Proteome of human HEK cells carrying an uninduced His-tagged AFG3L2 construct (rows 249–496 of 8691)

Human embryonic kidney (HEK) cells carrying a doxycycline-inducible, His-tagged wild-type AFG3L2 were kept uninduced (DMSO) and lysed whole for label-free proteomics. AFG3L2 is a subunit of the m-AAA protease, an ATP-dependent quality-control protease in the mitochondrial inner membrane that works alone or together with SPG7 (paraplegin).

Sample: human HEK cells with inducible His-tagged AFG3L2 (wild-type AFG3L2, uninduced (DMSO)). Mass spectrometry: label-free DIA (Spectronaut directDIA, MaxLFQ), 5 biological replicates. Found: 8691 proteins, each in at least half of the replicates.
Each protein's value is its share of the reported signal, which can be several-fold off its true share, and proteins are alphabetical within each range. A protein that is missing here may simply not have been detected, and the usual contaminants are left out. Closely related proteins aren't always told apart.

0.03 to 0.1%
gene	protein id	name
ABCE1	P61221	ATP-binding cassette sub-family E member 1
ACADM	P11310	Medium-chain specific acyl-CoA dehydrogenase, mitochondrial
ACAT1	P24752	Acetyl-CoA acetyltransferase, mitochondrial
ACO2	Q99798	Aconitate hydratase, mitochondrial
ACP1	P24666	Low molecular weight phosphotyrosine protein phosphatase
ACTR2	P61160	Actin-related protein 2
AIFM1	O95831	Apoptosis-inducing factor 1, mitochondrial
ALDH18A1	P54886	Delta-1-pyrroline-5-carboxylate synthase
ALDH7A1	P49419	Alpha-aminoadipic semialdehyde dehydrogenase
ANXA6	P08133	Annexin A6
API5	Q9BZZ5	Apoptosis inhibitor 5
APMAP	Q9HDC9	Adipocyte plasma membrane-associated protein
ARCN1	P48444	Coatomer subunit delta
ARPC4	P59998	Actin-related protein 2/3 complex subunit 4
ASNS	P08243	Asparagine synthetase [glutamine-hydrolyzing]
ATAD3B	Q5T9A4	ATPase family AAA domain-containing protein 3B
ATP1B3	P54709	Sodium/potassium-transporting ATPase subunit beta-3
ATP5MG	O75964	ATP synthase F(0) complex subunit g, mitochondrial
ATP5PB	P24539	ATP synthase peripheral stalk subunit b, mitochondrial
BAG2	O95816	BAG family molecular chaperone regulator 2
BASP1	P80723	Brain acid soluble protein 1
BLVRA	P53004	Biliverdin reductase A
BUB3	O43684	Mitotic checkpoint protein BUB3
CAD	P27708	Multifunctional protein CAD
CALU	O43852	Calumenin
CAPRIN1	Q14444	Caprin-1
CBX5	P45973	Chromobox protein homolog 5
CCAR2	Q8N163	Cell cycle and apoptosis regulator protein 2
CCT6A	P40227	T-complex protein 1 subunit zeta
CDK2	P24941	Cyclin-dependent kinase 2
CHCHD3	Q9NX63	MICOS complex subunit MIC19
CHD4	Q14839	Chromodomain-helicase-DNA-binding protein 4
CHD5	Q8TDI0	Chromodomain-helicase-DNA-binding protein 5
CKAP4	Q07065	Cytoskeleton-associated protein 4
COPB1	P53618	Coatomer subunit beta
COPB2	P35606	Coatomer subunit beta'
CSDE1	O75534	Cold shock domain-containing protein E1
DARS1	P14868	Aspartate--tRNA ligase, cytoplasmic
DDOST	P39656	Dolichyl-diphosphooligosaccharide--protein glycosyltransferase 48 kDa subunit
DDX1	Q92499	ATP-dependent RNA helicase DDX1
DDX18	Q9NVP1	ATP-dependent RNA helicase DDX18
DDX42	Q86XP3	ATP-dependent RNA helicase DDX42
DDX46	Q7L014	Probable ATP-dependent RNA helicase DDX46
DEK	P35659	Protein DEK
DHX15	O43143	ATP-dependent RNA helicase DHX15
DNAJA1	P31689	DnaJ homolog subfamily A member 1
DNMT1	P26358	DNA (cytosine-5)-methyltransferase 1
DYNC1H1	Q14204	Cytoplasmic dynein 1 heavy chain 1
EBNA1BP2	Q99848	Probable rRNA-processing protein EBP2
EIF1AX	P47813	Eukaryotic translation initiation factor 1A, X-chromosomal
EIF3A	Q14152	Eukaryotic translation initiation factor 3 subunit A
EIF3B	P55884	Eukaryotic translation initiation factor 3 subunit B
EIF3E	P60228	Eukaryotic translation initiation factor 3 subunit E
EIF3H	O15372	Eukaryotic translation initiation factor 3 subunit H
EIF4B	P23588	Eukaryotic translation initiation factor 4B
EIF4G1	Q04637	Eukaryotic translation initiation factor 4 gamma 1
EIF4H	Q15056	Eukaryotic translation initiation factor 4H
EIF5B	O60841	Eukaryotic translation initiation factor 5B
EMG1	Q92979	Ribosomal RNA small subunit methyltransferase NEP1
ESD	P10768	S-formylglutathione hydrolase
ETFB	P38117	Electron transfer flavoprotein subunit beta
EZR	P15311	Ezrin
FBL	P22087	rRNA 2'-O-methyltransferase fibrillarin
FDPS	P14324	Farnesyl pyrophosphate synthase
FKBP1A	P62942	Peptidyl-prolyl cis-trans isomerase FKBP1A
FSCN1	Q16658	Fascin
FUBP1	Q96AE4	Far upstream element-binding protein 1
GCN1	Q92616	Stalled ribosome sensor GCN1
GDI1	P31150	Rab GDP dissociation inhibitor alpha
GLO1	Q04760	Lactoylglutathione lyase
GMPS	P49915	GMP synthase [glutamine-hydrolyzing]
GNB1	P62873	Guanine nucleotide-binding protein G(I)/G(S)/G(T) subunit beta-1
GPI	P06744	Glucose-6-phosphate isomerase
GPS1	Q13098	COP9 signalosome complex subunit 1
GSPT1	P15170	Eukaryotic peptide chain release factor GTP-binding subunit ERF3A
GTPBP4	Q9BZE4	GTP-binding protein 4
HADHA	P40939	Trifunctional enzyme subunit alpha, mitochondrial
HARS1	P12081	Histidine--tRNA ligase, cytoplasmic
HDAC2	Q92769	Histone deacetylase 2
HDLBP	Q00341	Vigilin
HK1	P19367	Hexokinase-1
HLA-A	P04439	HLA class I histocompatibility antigen, A alpha chain
HM13	Q8TCT9	Signal peptide peptidase
HMGA1	P17096	High mobility group protein HMG-I/HMG-Y
HMGB2	P26583	High mobility group protein B2
HMGB3	O15347	High mobility group protein B3
HMGCS1	Q01581	Hydroxymethylglutaryl-CoA synthase, cytoplasmic
HNRNPAB	Q99729	Heterogeneous nuclear ribonucleoprotein A/B
HNRNPUL2	Q1KMD3	Heterogeneous nuclear ribonucleoprotein U-like protein 2
HSD17B12	Q53GQ0	Very-long-chain 3-oxoacyl-CoA reductase
HSD17B4	P51659	Peroxisomal multifunctional enzyme type 2
HSPH1	Q92598	Heat shock protein 105 kDa
HYOU1	Q9Y4L1	Hypoxia up-regulated protein 1
ILF2	Q12905	Interleukin enhancer-binding factor 2
IMMT	Q16891	MICOS complex subunit MIC60
IPO7	O95373	Importin-7
ISOC1	Q96CN7	Isochorismatase domain-containing protein 1
KCTD12	Q96CX2	BTB/POZ domain-containing protein KCTD12
KIF5B	P33176	Kinesin-1 heavy chain
KIF5C	O60282	Kinesin heavy chain isoform 5C
KPNA2	P52292	Importin subunit alpha-1
KRT18	P05783	Keratin, type I cytoskeletal 18
LAMP1	P11279	Lysosome-associated membrane glycoprotein 1
LMNA	P02545	Prelamin-A/C
LRRC47	Q8N1G4	Leucine-rich repeat-containing protein 47
LRRC59	Q96AG4	Leucine-rich repeat-containing protein 59
LTA4H	P09960	Leukotriene A-4 hydrolase
LUC7L2	Q9Y383	Putative RNA-binding protein Luc7-like 2
MAP1B	P46821	Microtubule-associated protein 1B
MAP4	P27816	Microtubule-associated protein 4
MARS1	P56192	Methionine--tRNA ligase, cytoplasmic
MAT2A	P31153	S-adenosylmethionine synthase isoform type-2
MCM3	P25205	DNA replication licensing factor MCM3
MCM5	P33992	DNA replication licensing factor MCM5
MCM6	Q14566	DNA replication licensing factor MCM6
MGST2	Q99735	Microsomal glutathione S-transferase 2
MIF	P14174	Macrophage migration inhibitory factor
MKI67	P46013	Proliferation marker protein Ki-67
MSH6	P52701	DNA mismatch repair protein Msh6
MSN	P26038	Moesin
MYBBP1A	Q9BQG0	Myb-binding protein 1A
NAP1L4	Q99733	Nucleosome assembly protein 1-like 4
NARS1	O43776	Asparagine--tRNA ligase, cytoplasmic
NDUFS3	O75489	NADH dehydrogenase [ubiquinone] iron-sulfur protein 3, mitochondrial
NOLC1	Q14978	Nucleolar and coiled-body phosphoprotein 1
NONO	Q15233	Non-POU domain-containing octamer-binding protein
NOP56	O00567	Nucleolar protein 56
NPEPPS	P55786	Puromycin-sensitive aminopeptidase
NUP93	Q8N1F7	Nuclear pore complex protein Nup93
OLA1	Q9NTK5	Obg-like ATPase 1
PAICS	P22234	Bifunctional phosphoribosylaminoimidazole carboxylase/phosphoribosylaminoimidazole succinocarboxamide synthetase
PCBP1	Q15365	Poly(rC)-binding protein 1
PCNA	P12004	Proliferating cell nuclear antigen
PDCD5	O14737	Programmed cell death protein 5
PDCD6IP	Q8WUM4	Programmed cell death 6-interacting protein
PFAS	O15067	Phosphoribosylformylglycinamidine synthase
PFN2	P35080	Profilin-2
PIN4	Q9Y237	Peptidyl-prolyl cis-trans isomerase NIMA-interacting 4
PITPNB	P48739	Phosphatidylinositol transfer protein beta isoform
PLD3	Q8IV08	5'-3' exonuclease PLD3
PLEC	Q15149	Plectin
PLS3	P13797	Plastin-3
PPA1	Q15181	Inorganic pyrophosphatase
PPP2CB/PPP2CA	P62714	Serine/threonine-protein phosphatase 2A catalytic subunit beta isoform
PPP2R1A	P30153	Serine/threonine-protein phosphatase 2A 65 kDa regulatory subunit A alpha isoform
PPP2R2A	P63151	Serine/threonine-protein phosphatase 2A 55 kDa regulatory subunit B alpha isoform
PRDX1	Q06830	Peroxiredoxin-1
PRDX4	Q13162	Peroxiredoxin-4
PRKCSH	P14314	Glucosidase 2 subunit beta
PRMT1	Q99873	Protein arginine N-methyltransferase 1
PRPF8	Q6P2Q9	Pre-mRNA-processing-splicing factor 8
PSIP1	O75475	PC4 and SFRS1-interacting protein
PSMA1	P25786	Proteasome subunit alpha type-1
PSMA5	P28066	Proteasome subunit alpha type-5
PSMA6	P60900	Proteasome subunit alpha type-6
PSMB5	P28074	Proteasome subunit beta type-5
PSMC1	P62191	26S proteasome regulatory subunit 4
PSMC3	P17980	26S proteasome regulatory subunit 6A
PSMC5	P62195	26S proteasome regulatory subunit 8
PSMD1	Q99460	26S proteasome non-ATPase regulatory subunit 1
PSMD11	O00231	26S proteasome non-ATPase regulatory subunit 11
PSMD3	O43242	26S proteasome non-ATPase regulatory subunit 3
PSMD7	P51665	26S proteasome non-ATPase regulatory subunit 7
PTMA	P06454	Prothymosin alpha
PUF60	Q9UHX1	Poly(U)-binding-splicing factor PUF60
PYGB	P11216	Glycogen phosphorylase, brain form
RAB11A	P62491	Ras-related protein Rab-11A
RAB5A	P20339	Ras-related protein Rab-5A
RAB7A	P51149	Ras-related protein Rab-7a
RALY	Q9UKM9	RNA-binding protein Raly
RANBP1	P43487	Ran-specific GTPase-activating protein
RAP1B	P61224	Ras-related protein Rap-1b
RARS1	P54136	Arginine--tRNA ligase, cytoplasmic
RBM14	Q96PK6	RNA-binding protein 14
RCC1	P18754	Regulator of chromosome condensation
RCC2	Q9P258	Protein RCC2
RPL10A	P62906	Large ribosomal subunit protein uL1
RPL17	P18621	Large ribosomal subunit protein uL22
RPL27A	P46776	Large ribosomal subunit protein uL15
RPL5	P46777	Large ribosomal subunit protein uL18
RPLP2	P05387	Large ribosomal subunit protein P2
RPS12	P25398	Small ribosomal subunit protein eS12
RPS15	P62841	Small ribosomal subunit protein uS19
RPS17	P08708	Small ribosomal subunit protein eS17
RPS20	P60866	Small ribosomal subunit protein uS10
RPS23	P62266	Small ribosomal subunit protein uS12
RPS27	P42677	Small ribosomal subunit protein eS27
RPS3A	P61247	Small ribosomal subunit protein eS1
RPS4X	P62701	Small ribosomal subunit protein eS4, X isoform
RRM1	P23921	Ribonucleoside-diphosphate reductase large subunit
RTCB	Q9Y3I0	RNA-splicing ligase RtcB homolog
RTN4	Q9NQC3	Reticulon-4
SAE1	Q9UBE0	SUMO-activating enzyme subunit 1
SAFB	Q15424	Scaffold attachment factor B1
SAR1A	Q9NR31	Small COPII coat GTPase SAR1A
SARNP	P82979	SAP domain-containing ribonucleoprotein
SEC61B	P60468	Protein transport protein Sec61 subunit beta
SERPINH1	P50454	Serpin H1
SF3A1	Q15459	Splicing factor 3A subunit 1
SF3B1	O75533	Splicing factor 3B subunit 1
SFXN1	Q9H9B4	Sideroflexin-1
SLC1A5	Q15758	Neutral amino acid transporter B(0)
SMC1A	Q14683	Structural maintenance of chromosomes protein 1A
SMC3	Q9UQE7	Structural maintenance of chromosomes protein 3
SMC4	Q9NTJ3	Structural maintenance of chromosomes protein 4
SNRNP200	O75643	U5 small nuclear ribonucleoprotein 200 kDa helicase
SNRPA1	P09661	U2 small nuclear ribonucleoprotein A'
SNRPD3	P62318	Small nuclear ribonucleoprotein Sm D3
SNRPGP15/SNRPG	A8MWD9	Putative small nuclear ribonucleoprotein G-like protein 15
SPTAN1	Q13813	Spectrin alpha chain, non-erythrocytic 1
SPTBN1	Q01082	Spectrin beta chain, non-erythrocytic 1
SRM	P19623	Spermidine synthase
SRP14	P37108	Signal recognition particle 14 kDa protein
SRRM2	Q9UQ35	Serine/arginine repetitive matrix protein 2
SRSF10	O75494	Serine/arginine-rich splicing factor 10
SRSF9	Q13242	Serine/arginine-rich splicing factor 9
SSRP1	Q08945	FACT complex subunit SSRP1
STRAP	Q9Y3F4	Serine-threonine kinase receptor-associated protein
STUB1	Q9UNE7	E3 ubiquitin-protein ligase CHIP
SUPT16H	Q9Y5B9	FACT complex subunit SPT16
SUPT5H	O00267	Transcription elongation factor SPT5
SYPL1	Q16563	Synaptophysin-like protein 1
TAF15	Q92804	TATA-binding protein-associated factor 2N
TBCA	O75347	Tubulin-specific chaperone A
TBCB	Q99426	Tubulin-folding cofactor B
TCOF1	Q13428	Treacle protein
TCP1	P17987	T-complex protein 1 subunit alpha
TFRC	P02786	Transferrin receptor protein 1
THRAP3	Q9Y2W1	Thyroid hormone receptor-associated protein 3
TIAL1	Q01085	Nucleolysin TIAR
TIMM50	Q3ZCQ8	Mitochondrial import inner membrane translocase subunit TIM50
TKT	P29401	Transketolase
TMX1	Q9H3N1	Thioredoxin-related transmembrane protein 1
TNPO1	Q92973	Transportin-1
TOMM40	O96008	Mitochondrial import receptor subunit TOM40 homolog
TPM4	P67936	Tropomyosin alpha-4 chain
TXNDC5	Q8NBS9	Thioredoxin domain-containing protein 5
TXNRD1	Q16881	Thioredoxin reductase 1, cytoplasmic
UBA2	Q9UBT2	SUMO-activating enzyme subunit 2
UBE2M	P61081	NEDD8-conjugating enzyme Ubc12
VAPA	Q9P0L0	Vesicle-associated membrane protein-associated protein A
VARS1	P26640	Valine--tRNA ligase
VCL	P18206	Vinculin
VDAC2	P45880	Non-selective voltage-gated ion channel VDAC2
VDAC3	Q9Y277	Non-selective voltage-gated ion channel VDAC3
VPS26A	O75436	Vacuolar protein sorting-associated protein 26A
XRN2	Q9H0D6	5'-3' exoribonuclease 2
YWHAQ	P27348	14-3-3 protein theta